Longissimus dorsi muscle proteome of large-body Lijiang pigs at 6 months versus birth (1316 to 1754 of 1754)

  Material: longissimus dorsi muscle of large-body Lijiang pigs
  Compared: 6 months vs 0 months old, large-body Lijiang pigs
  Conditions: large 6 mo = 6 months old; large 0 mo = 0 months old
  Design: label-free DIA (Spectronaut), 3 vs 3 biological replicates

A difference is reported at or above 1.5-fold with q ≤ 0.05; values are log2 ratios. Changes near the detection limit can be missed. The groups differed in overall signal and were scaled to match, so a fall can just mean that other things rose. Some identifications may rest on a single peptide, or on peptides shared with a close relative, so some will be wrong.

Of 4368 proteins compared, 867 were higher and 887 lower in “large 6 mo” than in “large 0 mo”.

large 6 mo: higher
microtubule associated protein RP/EB family member 3 (MAPRE3): +0.9, q=0.002; ENSSSCP00000059047.1: +0.9, q=0.005; adenylate kinase 4 (ENSSSCP00000035829.1): +0.9, q=0.007; ubiquitin specific peptidase 15 (USP15): +0.9, q=0.002; regulation of nuclear pre-mRNA domain containing 1A (RPRD1A): +0.9, q=0.04; DDB1 and CUL4 associated factor 6 (DCAF6): +0.9, q=0.002; G protein subunit gamma 7 (GNG7): +0.9, q=0.009; tubulin folding cofactor C (TBCC): +0.9, q=0.002.
proline rich basic protein 1 (PROB1): +0.9, q=0.003; transmembrane and coiled-coil domains 1 (TMCO1): +0.9, q=0.005; coagulation factor X (F10): +0.9, q=0.03; HGH1 homolog (HGH1): +0.9, q=0.005; MON1 homolog A, secretory trafficking associated (MON1A): +0.9, q=0.01; aldehyde dehydrogenase 3 family member A2 (ALDH3A2): +0.9, q=0.003; INTS3 and NABP interacting protein (INIP): +0.9, q=0.04; dipeptidyl peptidase 3 (DPP3): +0.9, q=0.002.
methyltransferase 13, eEF1A lysine and N-terminal methyltransferase (METTL13): +0.9, q=0.05; pelota mRNA surveillance and ribosome rescue factor (PELO): +0.9, q=0.004; ER membrane protein complex subunit 3 (EMC3): +0.9, q=0.004; ubiquitin conju (UBE2D2): +0.9, q=0.02; testis expressed 264, ER-phagy receptor (TEX264): +0.9, q=0.01; kinesin light chain 2 (KLC2): +0.9, q=0.03; ENSSSCP00000025150.3: +0.9, q=0.003; inositol 1,4,5-trisphosphate receptor type 1 (ITPR1): +0.9, q=0.01.
enoyl-CoA hydratase and 3-hydroxyacyl CoA dehydrogenase (EHHADH): +0.9, q=0.002; myosin binding protein C1 (MYBPC1): +0.9, q=0.02; ribosomal protein S27a (RPS27A): +0.9, q=0.003; sodium voltage-gated channel beta subunit 1 (SCN1B): +0.9, q=0.006; palladin, cytoskeletal associated protein (PALLD): +0.8, q=0.006; selenium binding protein 1 (SELENBP1): +0.8, q=0.02; karyopherin subunit alpha 3 (KPNA3): +0.8, q=0.004; PX domain containing serine/threonine kinase like (PXK): +0.8, q=0.01.
superoxide dismutase 1 (SOD1): +0.8, q=0.004; cullin 3 (CUL3): +0.8, q=0.002; charged multivesicular body protein 4B (CHMP4B): +0.8, q=0.003; ubiquitin conjugating enzyme E2 V2 (UBE2V2): +0.8, q=0.0009; ubiquitin conjugating enzyme E2 Z (UBE2Z): +0.8, q=0.007; eukaryotic translation initiation factor 4A2 (ENSSSCP00000012574.4): +0.8, q=0.0009; 3-hydroxybutyrate dehydrogenase 1 (BDH1): +0.8, q=0.009; CTP synthase 2 (CTPS2): +0.8, q=0.02.
Non-selective voltage-gated ion channel VDAC1 (VDAC1): +0.8, q=0.003; ENSSSCP00000025461.3: +0.8, q=0.003; AKT1 substrate 1 (AKT1S1): +0.8, q=0.03; acyl-CoA synthetase long chain family member 3 (ACSL3): +0.8, q=0.001; leucine rich repeat and sterile alpha motif containing 1 (LRSAM1): +0.8, q=0.003; zinc finger and BTB domain containing 16 (ZBTB16): +0.8, q=0.04; transmembrane protein 109 (TMEM109): +0.8, q=0.002; acyl-CoA binding domain containing 5 (ACBD5): +0.8, q=0.02.
heat shock protein family B (small) member 8 (HSPB8): +0.8, q=0.02; proteasome activator subunit 2 (PSME2): +0.8, q=0.0009; calcium binding protein 39 (CAB39): +0.8, q=0.002; aminopeptidase puromycin sensitive (NPEPPS): +0.8, q=0.001; ubiquitin conjugating enzyme E2 B (UBE2B): +0.8, q=0.02; cathepsin D (CTSD): +0.8, q=0.004; motile sperm domain containing 2 (MOSPD2): +0.8, q=0.02; focadhesin (FOCAD): +0.8, q=0.005.
Succinyl-CoA:3-ketoacid coenzyme A transferase 1, mitochondrial (OXCT1): +0.8, q=0.005; nicalin (NCLN): +0.8, q=0.002; Dynactin subunit 3 (DCTN3): +0.8, q=0.01; zyg-11 family member B, cell cycle regulator (ZYG11B): +0.8, q=0.01; cullin 2 (CUL2): +0.8, q=0.001; elongin C (ENSSSCP00000006587.3): +0.8, q=0.002; ENSSSCP00000005849.4: +0.8, q=0.003; proteasome 20S subunit alpha 3 (PSMA3): +0.8, q=0.002.
protein associated with LIN7 2, MAGUK p55 family member (PALS2): +0.8, q=0.03; thioredoxin related transmembrane protein 2 (TMX2): +0.8, q=0.007; keratin 19 (KRT19): +0.8, q=0.03; glycolipid transfer protein (GLTP): +0.8, q=0.03; proteasome 20S subunit alpha 5 (PSMA5): +0.8, q=0.004; basic leucine zipper and W2 domains 2 (BZW2): +0.8, q=0.002; integrin subunit beta 1 binding protein 2 (ITGB1BP2): +0.8, q=0.005; calpain 1 (CAPN1): +0.8, q=0.001.
COP9 signalosome subunit 7B (COPS7B): +0.8, q=0.005; zinc finger AN1-type containing 6 (ZFAND6): +0.8, q=0.007; dipeptidyl peptidase 9 (DPP9): +0.8, q=0.009; proteasome 26S subunit, non-ATPase 7 (PSMD7): +0.8, q=0.002; eukaryotic translation initiation factor 4 gamma 2 (EIF4G2): +0.8, q=0.002; protein phosphatase 1 regulatory subunit 9B (PPP1R9B): +0.8, q=0.02; papilin, proteoglycan like sulfated glycoprotein (PAPLN): +0.8, q=0.006; spectrin repeat containing nuclear envelope protein 2 (SYNE2): +0.8, q=0.01.
proteasome activator subunit 1 (PSME1): +0.8, q=0.001; protein arginine methyltransferase 5 (PRMT5): +0.8, q=0.001; obscurin, cytoskeletal calmodulin and titin-interacting RhoGEF (OBSCN): +0.8, q=0.002; synemin (ENSSSCP00000051507.2): +0.8, q=0.01; TBC1 domain family member 4 (TBC1D4): +0.8, q=0.003; seryl-tRNA synthetase 1 (SARS1): +0.8, q=0.006; WD repeat domain 73 (WDR73): +0.8, q=0.03; cell division cycle 34, ubiqiutin conjugating enzyme (CDC34): +0.8, q=0.01.
SET domain containing 3, actin histidine methyltransferase (SETD3): +0.8, q=0.003; microtubule affinity regulating kinase 3 (MARK3): +0.8, q=0.05; adenylate cyclase 3 (ADCY3): +0.8, q=0.01; clusterin (CLU): +0.8, q=0.04; ubiquitin-fold modifier conjugating enzyme 1 (UFC1): +0.8, q=0.01; elongin B (ELOB): +0.8, q=0.002; diaphanous related formin 1 (DIAPH1): +0.8, q=0.05; peptidase D (PEPD): +0.8, q=0.01.
protein phosphatase 1 catalytic subunit alpha (PPP1CA): +0.8, q=0.001; UBA domain containing 1 (UBAC1): +0.8, q=0.002; ENSSSCP00000044154.2: +0.8, q=0.01; mitogen-activated protein kinase 9 (MAPK9): +0.8, q=0.004; STT3 oligosaccharyltransferase complex catalytic subunit B (STT3B): +0.8, q=0.008; tripeptidyl peptidase 2 (TPP2): +0.7, q=0.002; proteasome 20S subunit beta 1 (PSMB1): +0.7, q=0.002; fumarylacetoacetate hydrolase (FAH): +0.7, q=0.003.
crystallin beta-gamma domain containing 3 (CRYBG3): +0.7, q=0.03; ER membrane protein complex subunit 1 (EMC1): +0.7, q=0.002; G protein pathway suppressor 1 (GPS1): +0.7, q=0.003; DnaJ heat shock protein family (Hsp40) member B1 (DNAJB1): +0.7, q=0.01; alpha-1-B glycoprotein (ENSSSCP00000035419.3): +0.7, q=0.03; DnaJ heat shock protein family (Hsp40) member C3 (DNAJC3): +0.7, q=0.01; dehydrogenase/reductase 7B (DHRS7B): +0.7, q=0.003; RAB5B, member RAS oncogene family (RAB5B): +0.7, q=0.009.
succinate-CoA ligase ADP-forming subunit beta (SUCLA2): +0.7, q=0.006; cell adhesion molecule 4 (CADM4): +0.7, q=0.03; ninein (NIN): +0.7, q=0.03; selenoprotein O (SELENOO): +0.7, q=0.02; Rap guanine nucleotide exchange factor 1 (RAPGEF1): +0.7, q=0.01; fucose-1-phosphate guanylyltransferase (FPGT): +0.7, q=0.04; SHOC2 leucine rich repeat scaffold protein (SHOC2): +0.7, q=0.03; transport and golgi organization 6 homolog (TANGO6): +0.7, q=0.04.
telomeric repeat binding factor 2 (TERF2): +0.7, q=0.03; 3-oxoacyl-ACP synthase, mitochondrial (OXSM): +0.7, q=0.04; cullin 1 (CUL1): +0.7, q=0.004; triokinase and FMN cyclase (TKFC): +0.7, q=0.01; isopentenyl-diphosphate delta isomerase 1 (IDI1): +0.7, q=0.008; developmentally regulated GTP binding protein 2 (DRG2): +0.7, q=0.003; 3-hydroxybutyrate dehydrogenase 2 (BDH2): +0.7, q=0.02; transthyretin (TTR): +0.7, q=0.03.
complement C7 (C7): +0.7, q=0.04; insulin degrading enzyme (IDE): +0.7, q=0.003; SLC9A3 regulator 1 (SLC9A3R1): +0.7, q=0.02; acyl-CoA synthetase long chain family member 4 (ACSL4): +0.7, q=0.03; steroid receptor RNA activator 1 (SRA1): +0.7, q=0.02; ENSSSCP00000061703.1: +0.7, q=0.02; ubiquitin conjugating enzyme E2 G1 (UBE2G1): +0.7, q=0.005; ubiquitin conjugating enzyme E2 K (UBE2K): +0.7, q=0.003.
Dynactin subunit 1 (DCTN1): +0.7, q=0.006; platelet activating factor acetylhydrolase 1b regulatory subunit 1 (PAFAH1B1): +0.7, q=0.007; cytochrome p450 oxidoreductase (POR): +0.7, q=0.003; S-formylglutathione hydrolase (ESD): +0.7, q=0.002; APAF1 interacting protein (APIP): +0.7, q=0.005; plectin (PLEC): +0.7, q=0.006; thioredoxin related transmembrane protein 3 (TMX3): +0.7, q=0.003; protein kinase cAMP-dependent type II regulatory subunit alpha (PRKAR2A): +0.7, q=0.01.
nuclear transport factor 2 (NUTF2): +0.7, q=0.004; SGT1 homolog, MIS12 kinetochore complex assembly cochaperone (SUGT1): +0.7, q=0.002; COP9 signalosome subunit 2 (COPS2): +0.7, q=0.002; glyceronephosphate O-acyltransferase (GNPAT): +0.7, q=0.02; proteasome 20S subunit alpha 1 (PSMA1): +0.7, q=0.005; protein phosphatase 2 catalytic subunit beta (PPP2CB): +0.7, q=0.003; dual specificity phosphatase 28 (DUSP28): +0.7, q=0.006; transmembrane anterior posterior transformation 1 (TAPT1): +0.7, q=0.007.
histidine triad nucleotide binding protein 1 (HINT1): +0.7, q=0.007; telomere repeat binding bouquet formation protein 1 (TERB1): +0.7, q=0.004; NSFL1 cofactor (NSFL1C): +0.7, q=0.008; coiled-coil domain containing 47 (CCDC47): +0.7, q=0.005; ENSSSCP00000012965.2: +0.7, q=0.007; DnaJ heat shock protein family (Hsp40) member B6 (DNAJB6): +0.7, q=0.007; ubiquitin associated protein 1 (UBAP1): +0.7, q=0.02; valosin containing protein (VCP): +0.7, q=0.005.
calmodulin 2 (CALM2): +0.7, q=0.004; glutamic-oxaloacetic transaminase 2 (GOT2): +0.7, q=0.03; BSD domain containing 1 (BSDC1): +0.7, q=0.007; ENSSSCP00000050879.2: +0.7, q=0.007; SCCPDH: +0.7, q=0.003; zinc finger CCCH-type containing 15 (ZC3H15): +0.7, q=0.02; Nicotinamide phosphoribosyltransferase (NAMPT): +0.7, q=0.02; death associated protein kinase 2 (DAPK2): +0.7, q=0.05.
ubiquitin protein ligase E3 component n-recognin 1 (UBR1): +0.7, q=0.03; poly(rC) binding protein 1 (PCBP1): +0.7, q=0.008; homer scaffold protein 3 (HOMER3): +0.7, q=0.006; proteasome 26S subunit, non-ATPase 14 (PSMD14): +0.7, q=0.005; Proteasome subunit beta type-7 (PSMB7): +0.7, q=0.004; mitogen-activated protein kinase 8 (MAPK8): +0.7, q=0.03; biliverdin reductase A (BLVRA): +0.7, q=0.02; phospholipase A2 activating protein (PLAA): +0.7, q=0.002.
Prolyl endopeptidase (PREP): +0.7, q=0.003; proteasome 26S subunit, non-ATPase 12 (PSMD12): +0.7, q=0.006; oxysterol binding protein (OSBP): +0.7, q=0.003; proteasome 26S subunit ubiquitin receptor, non-ATPase 4 (PSMD4): +0.6, q=0.01; SET and MYND domain containing 2 (SMYD2): +0.6, q=0.02; actin related protein 1A (ACTR1A): +0.6, q=0.004; myotrophin (MTPN): +0.6, q=0.03; Cofilin-2 (CFL2): +0.6, q=0.006.
very low density lipoprotein receptor (VLDLR): +0.6, q=0.02; homer scaffold protein 2 (HOMER2): +0.6, q=0.02; proteasome 26S subunit, non-ATPase 5 (PSMD5): +0.6, q=0.007; ENSSSCP00000081040.1: +0.6, q=0.04; CXXC motif containing zinc binding protein (CZIB): +0.6, q=0.01; protein kinase C alpha (PRKCA): +0.6, q=0.02; importin 5 (IPO5): +0.6, q=0.003; transmembrane p24 trafficking protein 5 (TMED5): +0.6, q=0.005.
transmembrane protein 11 (TMEM11): +0.6, q=0.006; ENSSSCP00000036105.3: +0.6, q=0.02; COP9 signalosome subunit 5 (COPS5): +0.6, q=0.004; protein phosphatase 2 scaffold subunit Abeta (PPP2R1B): +0.6, q=0.003; protein phosphatase 1 regulatory inhibitor subunit 14A (PPP1R14A): +0.6, q=0.04; eukaryotic translation elongation factor 2 (EEF2): +0.6, q=0.005; mitogen-activated protein kinase kinase 2 (MAP2K2): +0.6, q=0.006; Serine/threonine-protein phosphatase 2A 55 kDa regulatory subunit B alpha isoform (PPP2R2A): +0.6, q=0.008.
aminopeptidase like 1 (NPEPL1): +0.6, q=0.02; thioredoxin domain containing 9 (TXNDC9): +0.6, q=0.01; SLAIN motif family member 2 (SLAIN2): +0.6, q=0.03; N-alpha-acetyltransferase 15, NatA auxiliary subunit (NAA15): +0.6, q=0.007; RAB12, member RAS onco family (RAB12): +0.6, q=0.005; acylaminoacyl-peptide hydrolase (APEH): +0.6, q=0.01; glycyl-tRNA synthetase 1 (GARS1): +0.6, q=0.008; histone deacetylase 6 (HDAC6): +0.6, q=0.01.
crystallin zeta like 1 (CRYZL1): +0.6, q=0.04; fem-1 homolog A (FEM1A): +0.6, q=0.04; transmembrane protein 143 (TMEM143): +0.6, q=0.01; lymphocyte cytosolic protein 1 (LCP1): +0.6, q=0.03; mesencephalic astrocyte derived neurotrophic factor (MANF): +0.6, q=0.006; cytoplasmic linker associated protein 2 (CLASP2): +0.6, q=0.004; transcription factor EB (TFEB): +0.6, q=0.03; phosducin like 3 (PDCL3): +0.6, q=0.02.
thyroid hormone receptor interactor 12 (TRIP12): +0.6, q=0.02; COP9 signalosome complex subunit 4 (COPS4): +0.6, q=0.004; protein phosphatase 1 regulatory inhibitor subunit 11 (PPP1R11): +0.6, q=0.05; glutaredoxin 3 (GLRX3): +0.6, q=0.03; enolase-phosphatase 1 (ENOPH1): +0.6, q=0.008; HSPA (Hsp70) binding protein 1 (HSPBP1): +0.6, q=0.02; nucleoside-triphosphatase, cancer-related (NTPCR): +0.6, q=0.02; casein kinase 2 alpha 2 (CSNK2A2): +0.6, q=0.04.
Small COPII coat GTPase SAR1A (SAR1A): +0.6, q=0.006; aminolevulinate dehydratase (ALAD): +0.6, q=0.006; prolactin regulatory element binding (PREB): +0.6, q=0.04; cold shock domain containing E1 (CSDE1): +0.6, q=0.01; methionine sulfoxide reductase B3 (MSRB3): +0.6, q=0.04; glycogen synthase kinase 3 beta (GSK3B): +0.6, q=0.01; eukaryotic translation initiation factor 1 (EIF1): +0.6, q=0.02.

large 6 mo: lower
RAD50 double strand break repair protein (RAD50): -0.8, q=0.02; chromodomain helicase DNA binding protein 4 (CHD4): -0.8, q=0.005; TNF receptor associated protein 1 (TRAP1): -0.8, q=0.002; calpain 5 (CAPN5): -0.8, q=0.01; translocase of inner mitochondrial membrane 44 (TIMM44): -0.8, q=0.005; abl interactor 1 (ABI1): -0.8, q=0.001; collagen type VI alpha 1 chain (COL6A1): -0.8, q=0.04; translocase of outer mitochondrial membrane 20 (TOMM20): -0.8, q=0.005; prolyl endopeptidase like (PREPL): -0.8, q=0.008; armadillo repeat containing 10 (ARMC10): -0.8, q=0.03; ENSSSCP00000013652.3: -0.8, q=0.003; protein kinase C and casein kinase substrate in neurons 3 (PACSIN3): -0.8, q=0.01; transmembrane protein 65 (TMEM65): -0.8, q=0.05; creatine kinase B (CKB): -0.8, q=0.02; polyglutamine binding protein 1 (PQBP1): -0.8, q=0.02; cadherin 15 (CDH15): -0.8, q=0.03; myosin IC (MYO1C): -0.8, q=0.006; signal sequence receptor subunit 4 (SSR4): -0.8, q=0.04; ras homolog family member G (ENSSSCP00000037248.1): -0.8, q=0.02; ENSSSCP00000005817.4: -0.8, q=0.01; Large ribosomal subunit protein uL10 (RPLP0): -0.8, q=0.003; succinate-CoA ligase GDP-forming subunit beta (SUCLG2): -0.8, q=0.004; LIM domain containing preferred translocation partner in lipoma (LPP): -0.8, q=0.002; VPS26, retromer complex component B (VPS26B): -0.8, q=0.01; argonaute RISC catalytic component 2 (AGO2): -0.8, q=0.002; ELKS/RAB6-interacting/CAST family member 1 (ERC1): -0.8, q=0.03; Beta-2-microglobulin (B2M): -0.8, q=0.02; Cytochrome c oxidase subunit 1 (MT-CO1): -0.8, q=0.004; keratinocyte associated protein 2 (KRTCAP2): -0.8, q=0.03.
coproporphyrinogen oxidase (CPOX): -0.8, q=0.004; cysteinyl-tRNA synthetase 1 (CARS1): -0.8, q=0.03; erbb2 interacting protein (ERBIN): -0.8, q=0.005; calcium/calmodulin dependent serine protein kinase (CASK): -0.8, q=0.04; serine hydroxymethyltransferase 1 (SHMT1): -0.8, q=0.008; diphthamide biosynthesis 5 (DPH5): -0.8, q=0.006; hepatocyte growth factor-regulated tyrosine kinase substrate (HGS): -0.8, q=0.005; tropomodulin 3 (TMOD3): -0.8, q=0.007; peroxisomal biosis factor 19 (PEX19): -0.8, q=0.04; mitochondrial ribosomal protein L45 (MRPL45): -0.8, q=0.008; RNA binding motif protein 14 (RBM14): -0.8, q=0.002; small nuclear ribonucleoprotein U1 subunit 70 (SNRNP70): -0.8, q=0.03; Dehydrogenase/reductase SDR family member 4 (DHRS4): -0.8, q=0.01; exocyst complex component 8 (EXOC8): -0.8, q=0.009; RAS related (RRAS): -0.8, q=0.002; cannabinoid receptor interacting protein 1 (CNRIP1): -0.8, q=0.01; PEST proteolytic signal containing nuclear protein (PCNP): -0.8, q=0.003; Sodium/potassium-transporting ATPase subunit alpha-2 (ATP1A2): -0.8, q=0.02; sarcolemma associated protein (SLMAP): -0.8, q=0.01; granulin (GRN): -0.8, q=0.04; ENSSSCP00000016332.5: -0.8, q=0.003; CD34 molecule (CD34): -0.8, q=0.009; regulator of microtubule dynamics 1 (RMDN1): -0.8, q=0.004; single-pass membrane protein with aspartate rich tail 1 (SMDT1): -0.8, q=0.02; VPS33A core subunit of CORVET and HOPS complexes (VPS33A): -0.8, q=0.05; niban apoptosis regulator 2 (NIBAN2): -0.8, q=0.02; enoyl-CoA delta isomerase 2 (ECI2): -0.8, q=0.02; metabolism of cobalamin associated B (MMAB): -0.8, q=0.01; apurinic/apyrimidinic endodeoxyribonuclease 1 (APEX1): -0.8, q=0.004.
RNA binding motif protein 22 (RBM22): -0.7, q=0.02; Cofilin-1 (CFL1): -0.7, q=0.002; protein phosphatase, Mg2+/Mn2+ dependent 1A (PPM1A): -0.7, q=0.003; gamma-glutamylcyclotransferase (GGCT): -0.7, q=0.004; myeloid derived growth factor (MYDGF): -0.7, q=0.01; nuclear receptor subfamily 3 group C member 1 (NR3C1): -0.7, q=0.009; calcium regulated heat stable protein 1 (CARHSP1): -0.7, q=0.004; RNA binding motif protein 39 (RBM39): -0.7, q=0.004; milk fat globule EGF and factor V/VIII domain containing (MFGE8): -0.7, q=0.008; transportin 2 (TNPO2): -0.7, q=0.002; glomulin, FKBP associated protein (GLMN): -0.7, q=0.01; nucleophosmin/nucleoplasmin 3 (NPM3): -0.7, q=0.02; four and a half LIM domains 2 (ENSSSCP00000043187.2): -0.7, q=0.04; A-kinase anchoring protein 1 (AKAP1): -0.7, q=0.004; ENSSSCP00000076723.1: -0.7, q=0.05; SON DNA and RNA binding protein (SON): -0.7, q=0.01; heteroous nuclear ribonucleoprotein U like 2 (HNRNPUL2): -0.7, q=0.01; cadherin 5 (CDH5): -0.7, q=0.003; mitochondrial ribosomal protein S28 (MRPS28): -0.7, q=0.006; cytochrome c oxidase subunit 7A2 like (COX7A2L): -0.7, q=0.005; cAMP-dependent protein kinase inhibitor alpha (PKIA): -0.7, q=0.02; lysosomal associated membrane protein 1 (LAMP1): -0.7, q=0.01; collagen type XVIII alpha 1 chain (COL18A1): -0.7, q=0.04; ADP-ribosylarginine hydrolase (ADPRH): -0.7, q=0.006; small nuclear ribonucleoprotein polypeptide A (SNRPA): -0.7, q=0.01; insulin like growth factor 2 mRNA binding protein 2 (IGF2BP2): -0.7, q=0.004; AE binding protein 1 (AEBP1): -0.7, q=0.05; Cytochrome c oxidase subunit 3 (MT-CO3): -0.7, q=0.03; reactive oxygen species modulator 1 (ROMO1): -0.7, q=0.03.
heparin binding growth factor (HDGF): -0.7, q=0.004; regulator of solute carriers 1 (ENSSSCP00000063844.1): -0.7, q=0.01; integrin subunit alpha 7 (ITGA7): -0.7, q=0.005; small nuclear ribonucleoprotein D3 polypeptide (ENSSSCP00000010731.3): -0.7, q=0.03; moesin (MSN): -0.7, q=0.003; NME/NM23 nucleoside diphosphate kinase 1 (NME1): -0.7, q=0.003; LSM6 homolog, U6 small nuclear RNA and mRNA degradation associated (LSM6): -0.7, q=0.01; exportin 5 (XPO5): -0.7, q=0.005; transcription elongation regulator 1 (TCERG1): -0.7, q=0.01; Actin, cytoplasmic 1 (ACTB): -0.7, q=0.009; sorbin and SH3 domain containing 3 (SORBS3): -0.7, q=0.01; dihydrolipoamide branched chain transacylase E2 (DBT): -0.7, q=0.01; LIM and calponin homology domains 1 (LIMCH1): -0.7, q=0.009; transmembrane 9 superfamily member 2 (TM9SF2): -0.7, q=0.05; DIS3 homolog, exosome endoribonuclease and 3'-5' exoribonuclease (DIS3): -0.7, q=0.04; acyl-CoA dehydrogenase short/branched chain (ACADSB): -0.7, q=0.007; ENSSSCP00000080434.1: -0.7, q=0.005; serine/arginine repetitive matrix 2 (SRRM2): -0.7, q=0.04; C-terminal binding protein 1 (CTBP1): -0.7, q=0.008; integrin subunit alpha 6 (ITGA6): -0.7, q=0.01; Small ubiquitin-related modifier 2 (SUMO2): -0.7, q=0.006; mitochondrial calcium uptake 2 (MICU2): -0.7, q=0.004; TSC22 domain family member 4 (TSC22D4): -0.7, q=0.008; SAFB like transcription modulator (SLTM): -0.7, q=0.02; ribosomal protein lateral stalk subunit P1 (RPLP1): -0.7, q=0.009; solute carrier family 25 member 24 (SLC25A24): -0.7, q=0.009; protein phosphatase, Mg2+/Mn2+ dependent 1G (PPM1G): -0.7, q=0.04; COPI coat complex subunit epsilon (COPE): -0.7, q=0.04; protein phosphatase 1 regulatory subunit 12A (PPP1R12A): -0.7, q=0.004.
N-myc downstream regulated 1 (NDRG1): -0.7, q=0.007; Tubulin alpha-1B chain (TUBA1B): -0.7, q=0.007; Small ribosomal subunit protein uS2 (RPSA): -0.7, q=0.007; RNA polymerase II, I and III subunit H (POLR2H): -0.7, q=0.009; vesicle associated membrane protein 5 (VAMP5): -0.7, q=0.03; erythrocyte membrane protein band 4.1 like 3 (EPB41L3): -0.7, q=0.03; dynamin 1 like (DNM1L): -0.7, q=0.01; caldesmon 1 (CALD1): -0.7, q=0.005; NADH:ubiquinone oxidoreductase complex assembly factor 7 (NDUFAF7): -0.7, q=0.02; translin (TSN): -0.7, q=0.006; ADP ribosylation factor 1 (ENSSSCP00000014877.3): -0.7, q=0.004; enhancer of mRNA decapping 4 (EDC4): -0.7, q=0.02; 5'-nucleotidase, cytosolic II (NT5C2): -0.7, q=0.02; phosphopantothenoylcysteine synthetase (PPCS): -0.7, q=0.04; mitochondrial ribosomal protein L50 (MRPL50): -0.7, q=0.02; PPFIA binding protein 1 (PPFIBP1): -0.7, q=0.02; drebrin 1 (DBN1): -0.7, q=0.03; inosine triphosphatase (ITPA): -0.7, q=0.01; glia maturation factor beta (GMFB): -0.7, q=0.003; small nuclear ribonucleoprotein polypeptide N (SNRPN): -0.7, q=0.02; transcription elongation factor A1 (TCEA1): -0.7, q=0.05; HDGF like 3 (HDGFL3): -0.7, q=0.02; CUGBP Elav-like family member 2 (ENSSSCP00000036848.3): -0.7, q=0.04; microtubule associated protein RP/EB family member 1 (MAPRE1): -0.7, q=0.004; exportin 1 (XPO1): -0.7, q=0.003; insulin like growth factor 2 receptor (IGF2R): -0.7, q=0.03; microsomal glutathione S-transferase 3 (MGST3): -0.7, q=0.007; ankyrin repeat and FYVE domain containing 1 (ANKFY1): -0.7, q=0.02; heat shock protein family A (Hsp70) member 9 (HSPA9): -0.7, q=0.01.
monoamine oxidase A (ENSSSCP00000013044.3): -0.7, q=0.01; centrosomal protein 192 (SEH1L): -0.7, q=0.02; armadillo repeat containing 1 (ARMC1): -0.7, q=0.008; cell division cycle and apoptosis regulator 1 (CCAR1): -0.7, q=0.004; fructosamine 3 kinase related protein (FN3KRP): -0.7, q=0.03; tubulin tyrosine ligase like 3 (TTLL3): -0.7, q=0.02; thioredoxin 2 (TXN2): -0.7, q=0.02; citramalyl-CoA lyase (CLYBL): -0.7, q=0.02; lectin, mannose binding 1 (LMAN1): -0.7, q=0.02; EH domain containing 1 (EHD1): -0.7, q=0.004; ENSSSCP00000052033.2: -0.7, q=0.03; NOP2/Sun RNA methyltransferase 2 (NSUN2): -0.7, q=0.01; RAN binding protein 2 (RANBP2): -0.7, q=0.004; annexin A2 (ANXA2): -0.6, q=0.03; vesicle transport through interaction with t-SNAREs 1B (VTI1B): -0.6, q=0.01; IQ motif containing GTPase activating protein 1 (IQGAP1): -0.6, q=0.03; translocase of outer mitochondrial membrane 70 (TOMM70): -0.6, q=0.005; SPT5 homolog, DSIF elongation factor subunit (SUPT5H): -0.6, q=0.03; MYB binding protein 1a (MYBBP1A): -0.6, q=0.008; Tropomyosin alpha-4 chain (TPM4): -0.6, q=0.05; vesicle associated membrane protein 2 (VAMP2): -0.6, q=0.005; holocytochrome c synthase (HCCS): -0.6, q=0.03; translocase of inner mitochondrial membrane 10 (TIMM10): -0.6, q=0.02; MYC binding protein (MYCBP): -0.6, q=0.03; DDB1 and CUL4 associated factor 1 (DCAF1): -0.6, q=0.02; signal peptidase complex subunit 2 (SPCS2): -0.6, q=0.02; Rho GDP dissociation inhibitor alpha (ARHGDIA): -0.6, q=0.006; ribosomal protein L11 (RPL11): -0.6, q=0.01; alpha glucosidase (GAA): -0.6, q=0.01.
DNA polymerase delta interacting protein 2 (POLDIP2): -0.6, q=0.03; Cathepsin B (CTSB): -0.6, q=0.005; RAP1A, member of RAS onco family (RAP1A): -0.6, q=0.02; nucleoporin 98 and 96 (NUP98): -0.6, q=0.02; catenin beta like 1 (CTNNBL1): -0.6, q=0.02; family with sequence similarity 98 member B (FAM98B): -0.6, q=0.009; nudix hydrolase 16 (NUDT16): -0.6, q=0.03; serine/threonine kinase 26 (STK26): -0.6, q=0.02; DNA-directed RNA polymerase II subunit RPB9 (POLR2I): -0.6, q=0.02; 5-oxoprolinase, ATP-hydrolysing (OPLAH): -0.6, q=0.02; ER lipid raft associated 2 (ERLIN2): -0.6, q=0.005; Tubulin beta chain (TUBB): -0.6, q=0.01; EH domain containing 3 (EHD3): -0.6, q=0.008; protein disulfide isomerase family A member 6 (PDIA6): -0.6, q=0.02; mitochondrially encoded cytochrome b (CYTB): -0.6, q=0.04; prolylcarboxypeptidase (PRCP): -0.6, q=0.05; RAS like proto-oncogene A (RALA): -0.6, q=0.008; ATP synthase F(0) complex subunit a (MT-ATP6): -0.6, q=0.02; DnaJ heat shock protein family (Hsp40) member C8 (DNAJC8): -0.6, q=0.008; EH domain containing 2 (EHD2): -0.6, q=0.02; peptidase, mitochondrial processing subunit alpha (PMPCA): -0.6, q=0.006; ras homolog family member A (RHOA): -0.6, q=0.01; O-sialoglycoprotein endopeptidase (OSGEP): -0.6, q=0.03; eukaryotic translation initiation factor 2B subunit alpha (ENSSSCP00000031641.2): -0.6, q=0.01; ATPase H+ transporting V0 subunit d1 (ATP6V0D1): -0.6, q=0.02; ENSSSCP00000051152.2: -0.6, q=0.02; synaptogyrin 2 (SYNGR2): -0.6, q=0.01; peptidylprolyl isomerase B (PPIB): -0.6, q=0.03; Sodium/potassium-transporting ATPase subunit beta-1 (ATP1B1): -0.6, q=0.03.
2',3'-cyclic nucleotide 3' phosphodiesterase (CNP): -0.6, q=0.006; RNA binding motif protein 20 (RBM20): -0.6, q=0.03; ribosomal protein S15a (RPS15A): -0.6, q=0.05; YKT6 v-SNARE homolog (YKT6): -0.6, q=0.02; coronin 1B (CORO1B): -0.6, q=0.03.